# Sus scrofa PENK, Proenkephalin-A

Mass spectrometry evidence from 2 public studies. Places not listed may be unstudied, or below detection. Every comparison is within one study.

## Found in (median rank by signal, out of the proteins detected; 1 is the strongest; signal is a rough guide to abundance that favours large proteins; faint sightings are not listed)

cerebrospinal fluid	#90 of 740 (1 study)
caudate nucleus	#1000 of 5100 (1 study)
pancreas	#4400 of 6900 (1 study)